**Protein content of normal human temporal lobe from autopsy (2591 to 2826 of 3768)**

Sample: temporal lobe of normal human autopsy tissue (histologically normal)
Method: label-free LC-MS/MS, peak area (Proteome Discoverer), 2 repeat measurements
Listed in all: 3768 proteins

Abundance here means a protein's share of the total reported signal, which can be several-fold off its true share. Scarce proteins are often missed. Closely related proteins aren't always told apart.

Rank,Gene,Protein name,Share (ppm),Found in
2591,STRIP1,Striatin-interacting protein 1,10,2/2
2592,PCSK2,Neuroendocrine convertase 2,10,2/2
2593,DHRS7,Dehydrogenase/reductase SDR family member 7,10,2/2
2594,TRA2B,Transformer-2 protein homolog beta,10,2/2
2595,PDK3,"[Pyruvate dehydrogenase (acetyl-transferring)] kinase isozyme 3, mitochondrial",10,2/2
2596,PLPBP,Pyridoxal phosphate homeostasis protein,10,1/2
2597,AGO1,Protein argonaute-1,10,2/2
2598,ARFGAP2,ADP-ribosylation factor GTPase-activating protein 2,10,2/2
2599,AASDHPPT,L-aminoadipate-semialdehyde dehydrogenase-phosphopantetheinyl transferase,10,1/2
2600,RPL37A,Large ribosomal subunit protein eL43,10,2/2
2601,AIFM3,Apoptosis-inducing factor 3,10,2/2
2602,TAOK3,Serine/threonine-protein kinase TAO3,10,2/2
2603,OCRL,Inositol polyphosphate 5-phosphatase OCRL,10,2/2
2604,PRRT3,Proline-rich transmembrane protein 3,10,2/2
2605,NUDT4,Diphosphoinositol polyphosphate phosphohydrolase 2,10,2/2
2606,TMEM245,Transmembrane protein 245,10,1/2
2607,GMPPA,Mannose-1-phosphate guanylyltransferase regulatory subunit alpha,10,2/2
2608,SLK,STE20-like serine/threonine-protein kinase,10,2/2
2609,RPL24,Large ribosomal subunit protein eL24,10,2/2
2610,CKAP4,Cytoskeleton-associated protein 4,10,2/2
2611,DPH6,Diphthine--ammonia ligase,10,1/2
2612,FAF1,FAS-associated factor 1,10,2/2
2613,DLGAP1,Disks large-associated protein 1,10,2/2
2614,VPS50,Syndetin,10,2/2
2615,DDOST,Dolichyl-diphosphooligosaccharide--protein glycosyltransferase 48 kDa subunit,10,2/2
2616,COMMD3,COMM domain-containing protein 3,10,1/2
2617,DOCK3,Dedicator of cytokinesis protein 3,10,2/2
2618,PDK2,"[Pyruvate dehydrogenase (acetyl-transferring)] kinase isozyme 2, mitochondrial",10,2/2
2619,PUF60,Poly(U)-binding-splicing factor PUF60,10,2/2
2620,STAM,Signal transducing adapter molecule 1,10,1/2
2621,EIF3L,Eukaryotic translation initiation factor 3 subunit L,10,2/2
2622,GFOD1,Glucose-fructose oxidoreductase domain-containing protein 1,10,2/2
2623,DNAJB11,DnaJ homolog subfamily B member 11,10,2/2
2624,ENSA,Alpha-endosulfine,10,2/2
2625,CPT1C,Palmitoyl thioesterase CPT1C,10,1/2
2626,IGSF21,Immunoglobulin superfamily member 21,10,1/2
2627,TRIM36,E3 ubiquitin-protein ligase TRIM36,10,2/2
2628,WDR82,WD repeat-containing protein 82,10,2/2
2629,IGBP1,Immunoglobulin-binding protein 1,10,2/2
2630,HLA-C,"HLA class I histocompatibility antigen, C alpha chain",10,1/2
2631,HLA-A,"HLA class I histocompatibility antigen, A alpha chain",10,1/2
2632,BAG5,BAG family molecular chaperone regulator 5,9.9,2/2
2633,CHMP2A,Charged multivesicular body protein 2a,9.9,1/2
2634,COQ9,"Ubiquinone biosynthesis protein COQ9, mitochondrial",9.9,1/2
2635,HOOK3,Protein Hook homolog 3,9.9,1/2
2636,GGH,Gamma-glutamyl hydrolase,9.9,2/2
2637,RPL35A,Large ribosomal subunit protein eL33,9.9,2/2
2638,VCPIP1,Deubiquitinating protein VCPIP1,9.9,2/2
2639,PDE12,"2',5'-phosphodiesterase 12",9.9,1/2
2640,ASTN1,Astrotactin-1,9.8,2/2
2641,GAD1,Glutamate decarboxylase 1,9.8,2/2
2642,PMM1,Phosphomannomutase 1,9.8,2/2
2643,TRAPPC1,Trafficking protein particle complex subunit 1,9.8,2/2
2644,SNX27,Sorting nexin-27,9.8,2/2
2645,RSU1,Ras suppressor protein 1,9.8,2/2
2646,CRABP1,Cellular retinoic acid-binding protein 1,9.8,2/2
2647,MTOR,Serine/threonine-protein kinase mTOR,9.7,2/2
2648,EIF3E,Eukaryotic translation initiation factor 3 subunit E,9.7,2/2
2649,BCLAF1,Bcl-2-associated transcription factor 1,9.7,2/2
2650,CDKN1B,Cyclin-dependent kinase inhibitor 1B,9.7,2/2
2651,AIDA,"Axin interactor, dorsalization-associated protein",9.7,2/2
2652,TACC1,Transforming acidic coiled-coil-containing protein 1,9.7,2/2
2653,NELL2,Protein kinase C-binding protein NELL2,9.6,2/2
2654,COL18A1,Collagen alpha-1(XVIII) chain,9.6,1/2
2655,RGS12,Regulator of G-protein signaling 12,9.6,2/2
2656,KCTD4,BTB/POZ domain-containing protein KCTD4,9.6,2/2
2657,RALY,RNA-binding protein Raly,9.6,1/2
2658,RALYL,RNA-binding Raly-like protein,9.6,1/2
2659,SLITRK1,SLIT and NTRK-like protein 1,9.6,2/2
2660,ABHD12,Lysophosphatidylserine lipase ABHD12,9.6,2/2
2661,RAPGEF4,Rap guanine nucleotide exchange factor 4,9.5,2/2
2662,ABCF1,ATP-binding cassette sub-family F member 1,9.5,2/2
2663,DHX30,ATP-dependent RNA helicase DHX30,9.5,2/2
2664,D2HGDH,"D-2-hydroxyglutarate dehydrogenase, mitochondrial",9.5,2/2
2665,ARHGEF9,Rho guanine nucleotide exchange factor 9,9.5,2/2
2666,FBL,rRNA 2'-O-methyltransferase fibrillarin,9.5,2/2
2667,FBLL1,RNA 2'-O-methyltransferase FBLL1,9.5,2/2
2668,SUCLG2,"Succinate--CoA ligase [GDP-forming] subunit beta, mitochondrial",9.5,2/2
2669,MON2,Protein MON2 homolog,9.5,2/2
2670,PSD,PH and SEC7 domain-containing protein 1,9.4,2/2
2671,ABHD17B,Alpha/beta hydrolase domain-containing protein 17B,9.4,1/2
2672,CD14,Monocyte differentiation antigen CD14,9.4,2/2
2673,SLC1A6,Excitatory amino acid transporter 4,9.4,1/2
2674,HK3,Hexokinase-3,9.4,1/2
2675,BOLA2,BolA-like protein 2,9.4,2/2
2676,SYAP1,Synapse-associated protein 1,9.4,2/2
2677,RYR3,Ryanodine receptor 3,9.3,1/2
2678,RYR1,Ryanodine receptor 1,9.3,1/2
2679,PRKAG1,5'-AMP-activated protein kinase subunit gamma-1,9.3,2/2
2680,SSB,Lupus La protein,9.3,2/2
2681,PITRM1,"Presequence protease, mitochondrial",9.3,2/2
2682,INPP5A,Inositol polyphosphate-5-phosphatase A,9.3,2/2
2683,ARHGEF4,Rho guanine nucleotide exchange factor 4,9.3,2/2
2684,SPATA13,Spermatogenesis-associated protein 13,9.3,2/2
2685,SEC24C,Protein transport protein Sec24C,9.3,2/2
2686,CAPN2,Calpain-2 catalytic subunit,9.2,2/2
2687,NDUFB5,"NADH dehydrogenase [ubiquinone] 1 beta subcomplex subunit 5, mitochondrial",9.2,1/2
2688,CAMSAP2,Calmodulin-regulated spectrin-associated protein 2,9.2,2/2
2689,MMS19,MMS19 nucleotide excision repair protein homolog,9.2,2/2
2690,TAMM41,"Phosphatidate cytidylyltransferase, mitochondrial",9.2,2/2
2691,CPM,Carboxypeptidase M,9.2,2/2
2692,CACNA1E,Voltage-dependent R-type calcium channel subunit alpha-1E,9.2,2/2
2693,EIF3H,Eukaryotic translation initiation factor 3 subunit H,9.2,1/2
2694,AGPAT3,1-acyl-sn-glycerol-3-phosphate acyltransferase gamma,9.2,2/2
2695,AGRN,Agrin,9.2,2/2
2696,KDSR,3-ketodihydrosphingosine reductase,9.1,1/2
2697,PTPMT1,Phosphatidylglycerophosphatase and protein-tyrosine phosphatase 1,9.1,1/2
2698,UBR1,E3 ubiquitin-protein ligase UBR1,9.1,2/2
2699,CARMIL1,F-actin-uncapping protein LRRC16A,9.1,2/2
2700,MEAK7,MTOR-associated protein MEAK7,9.1,2/2
2701,GK3,Glycerol kinase 3,9.1,1/2
2702,SAE1,SUMO-activating enzyme subunit 1,9.1,1/2
2703,PSME2,Proteasome activator complex subunit 2,9.1,1/2
2704,MTX1,Metaxin-1,9.1,2/2
2705,VPS33B,Vacuolar protein sorting-associated protein 33B,9.1,2/2
2706,USP4,Ubiquitin carboxyl-terminal hydrolase 4,9.1,2/2
2707,UBE3B,Ubiquitin-protein ligase E3B,9.1,2/2
2708,EPHB6,Ephrin type-B receptor 6,9,1/2
2709,SUB1,Activated RNA polymerase II transcriptional coactivator p15,9,1/2
2710,CACNA1B,Voltage-dependent N-type calcium channel subunit alpha-1B,9,2/2
2711,EMD,Emerin,9,1/2
2712,ACSS3,"Acyl-CoA synthetase short-chain family member 3, mitochondrial",9,2/2
2713,G3BP2,Ras GTPase-activating protein-binding protein 2,9,2/2
2714,SPOCD1,SPOC domain-containing protein 1,9,2/2
2715,EXOC6B,Exocyst complex component 6B,9,2/2
2716,GAK,Cyclin-G-associated kinase,8.9,1/2
2717,ZNF428,Zinc finger protein 428,8.9,2/2
2718,PRUNE2,Protein prune homolog 2,8.9,1/2
2719,RIC8B,Chaperone Ric-8B,8.9,1/2
2720,MECR,"Enoyl-[acyl-carrier-protein] reductase, mitochondrial",8.9,1/2
2721,CACNG2,Voltage-dependent calcium channel gamma-2 subunit,8.9,2/2
2722,EML1,Echinoderm microtubule-associated protein-like 1,8.9,1/2
2723,DHX15,ATP-dependent RNA helicase DHX15,8.8,2/2
2724,TMCC3,Transmembrane and coiled-coil domain protein 3,8.8,1/2
2725,EMC2,ER membrane protein complex subunit 2,8.8,2/2
2726,STRN,Striatin,8.7,2/2
2727,SMYD3,Histone-lysine N-methyltransferase SMYD3,8.7,2/2
2728,RASA2,Ras GTPase-activating protein 2,8.7,2/2
2729,SRP72,Signal recognition particle subunit SRP72,8.7,2/2
2730,DCAF7,DDB1- and CUL4-associated factor 7,8.7,2/2
2731,CELF2,CUGBP Elav-like family member 2,8.6,1/2
2732,ARHGEF6,Rho guanine nucleotide exchange factor 6,8.6,2/2
2733,S100A16,Protein S100-A16,8.6,1/2
2734,PCSK1,Neuroendocrine convertase 1,8.6,2/2
2735,MLKL,Mixed lineage kinase domain-like protein,8.6,2/2
2736,CUL4A,Cullin-4A,8.6,1/2
2737,MSRB2,"Methionine-R-sulfoxide reductase B2, mitochondrial",8.6,1/2
2738,COL4A2,Collagen alpha-2(IV) chain,8.6,2/2
2739,PLCG1,"1-phosphatidylinositol 4,5-bisphosphate phosphodiesterase gamma-1",8.6,2/2
2740,DOCK10,Dedicator of cytokinesis protein 10,8.5,2/2
2741,TRAPPC10,Trafficking protein particle complex subunit 10,8.5,2/2
2742,CPQ,Carboxypeptidase Q,8.5,2/2
2743,NUMA1,Nuclear mitotic apparatus protein 1,8.5,2/2
2744,GPC1,Glypican-1,8.5,2/2
2745,MAST3,Microtubule-associated serine/threonine-protein kinase 3,8.5,2/2
2746,MIX23,Protein MIX23,8.4,1/2
2747,ARFGEF1,Brefeldin A-inhibited guanine nucleotide-exchange protein 1,8.4,2/2
2748,ABHD6,Monoacylglycerol lipase ABHD6,8.4,2/2
2749,INF2,Inverted formin-2,8.4,2/2
2750,ERAP1,Endoplasmic reticulum aminopeptidase 1,8.4,2/2
2751,SYT12,Synaptotagmin-12,8.4,2/2
2752,STK11,Serine/threonine-protein kinase STK11,8.4,1/2
2753,EIF1,Eukaryotic translation initiation factor 1,8.3,2/2
2754,CNNM2,Metal transporter CNNM2,8.3,2/2
2755,HMGB2,High mobility group protein B2,8.3,1/2
2756,ZFR,Zinc finger RNA-binding protein,8.3,2/2
2757,APBA1,Amyloid-beta A4 precursor protein-binding family A member 1,8.3,1/2
2758,ASMTL,Probable bifunctional dTTP/UTP pyrophosphatase/methyltransferase protein,8.3,2/2
2759,BABAM1,BRISC and BRCA1-A complex member 1,8.3,2/2
2760,EXOC8,Exocyst complex component 8,8.3,2/2
2761,RDH14,Retinol dehydrogenase 14,8.3,2/2
2762,SRGAP1,SLIT-ROBO Rho GTPase-activating protein 1,8.3,2/2
2763,RGS14,Regulator of G-protein signaling 14,8.3,2/2
2764,LGR5,Leucine-rich repeat-containing G-protein coupled receptor 5,8.3,1/2
2765,LGR6,Leucine-rich repeat-containing G-protein coupled receptor 6,8.3,1/2
2766,COQ3,"Ubiquinone biosynthesis O-methyltransferase, mitochondrial",8.3,1/2
2767,ASPHD2,Aspartate beta-hydroxylase domain-containing protein 2,8.3,2/2
2768,TRIM25,E3 ubiquitin/ISG15 ligase TRIM25,8.2,2/2
2769,LRRC8A,Volume-regulated anion channel subunit LRRC8A,8.2,2/2
2770,PDAP1,28 kDa heat- and acid-stable phosphoprotein,8.2,2/2
2771,PREB,Guanine nucleotide-exchange factor SEC12,8.2,1/2
2772,SMU1,WD40 repeat-containing protein SMU1,8.2,2/2
2773,CAMSAP3,Calmodulin-regulated spectrin-associated protein 3,8.2,2/2
2774,PPM1E,Protein phosphatase 1E,8.1,1/2
2775,MSMO1,Methylsterol monooxygenase 1,8.1,2/2
2776,MACROD2,ADP-ribose glycohydrolase MACROD2,8.1,1/2
2777,DOCK4,Dedicator of cytokinesis protein 4,8.1,2/2
2778,UTRN,Utrophin,8.1,1/2
2779,LZIC,Protein LZIC,8.1,1/2
2780,UCHL5,Ubiquitin carboxyl-terminal hydrolase isozyme L5,8.1,2/2
2781,DNAJB6,DnaJ homolog subfamily B member 6,8.1,1/2
2782,CEP350,Centrosome-associated protein 350,8,1/2
2783,ECI2,Enoyl-CoA delta isomerase 2,8,2/2
2784,HMCN1,Hemicentin-1,8,1/2
2785,CSNK1A1,Casein kinase I isoform alpha,8,2/2
2786,STOML3,Stomatin-like protein 3,8,1/2
2787,FAM98A,Protein FAM98A,8,1/2
2788,WDR36,WD repeat-containing protein 36,8,1/2
2789,GUF1,"Translation factor GUF1, mitochondrial",7.9,2/2
2790,CELF4,CUGBP Elav-like family member 4,7.9,2/2
2791,EHD4,EH domain-containing protein 4,7.9,2/2
2792,SNRNP70,U1 small nuclear ribonucleoprotein 70 kDa,7.9,2/2
2793,EPM2AIP1,EPM2A-interacting protein 1,7.9,2/2
2794,LMNB1,Lamin-B1,7.9,1/2
2795,TK2,"Thymidine kinase 2, mitochondrial",7.9,2/2
2796,KIAA1549L,UPF0606 protein KIAA1549L,7.9,2/2
2797,ELMO2,Engulfment and cell motility protein 2,7.9,2/2
2798,SMAP2,Stromal membrane-associated protein 2,7.8,2/2
2799,RASGRF1,Ras-specific guanine nucleotide-releasing factor 1,7.8,2/2
2800,UBXN4,UBX domain-containing protein 4,7.8,2/2
2801,TESC,Calcineurin B homologous protein 3,7.8,2/2
2802,EARS2,"Nondiscriminating glutamyl-tRNA synthetase EARS2, mitochondrial",7.8,2/2
2803,UBE2I,SUMO-conjugating enzyme UBC9,7.8,1/2
2804,DOCK9,Dedicator of cytokinesis protein 9,7.8,2/2
2805,ARHGAP21,Rho GTPase-activating protein 21,7.8,2/2
2806,TNC,Tenascin,7.8,2/2
2807,WDR54,WD repeat-containing protein 54,7.8,2/2
2808,PHACTR1,Phosphatase and actin regulator 1,7.8,2/2
2809,TACO1,Translational activator of cytochrome c oxidase 1,7.8,2/2
2810,KRT16,"Keratin, type I cytoskeletal 16",7.8,1/2
2811,SRGAP2,SLIT-ROBO Rho GTPase-activating protein 2,7.7,2/2
2812,SLC4A10,Sodium-driven chloride bicarbonate exchanger,7.7,2/2
2813,USP13,Ubiquitin carboxyl-terminal hydrolase 13,7.7,2/2
2814,CFAP45,Cilia- and flagella-associated protein 45,7.7,1/2
2815,HMGA1,High mobility group protein HMG-I/HMG-Y,7.7,2/2
2816,SMARCC1,SWI/SNF complex subunit SMARCC1,7.7,2/2
2817,CHMP7,Charged multivesicular body protein 7,7.7,2/2
2818,FAM171A2,Protein FAM171A2,7.7,2/2
2819,RASGRF2,Ras-specific guanine nucleotide-releasing factor 2,7.6,2/2
2820,TIMM10,Mitochondrial import inner membrane translocase subunit Tim10,7.6,1/2
2821,SUOX,"Sulfite oxidase, mitochondrial",7.6,2/2
2822,UAP1,UDP-N-acetylhexosamine pyrophosphorylase,7.6,2/2
2823,RIMS3,Regulating synaptic membrane exocytosis protein 3,7.6,2/2
2824,RALGAPA1,Ral GTPase-activating protein subunit alpha-1,7.6,2/2
2825,PIK3R1,Phosphatidylinositol 3-kinase regulatory subunit alpha,7.6,1/2
2826,ATL3,Atlastin-3,7.6,2/2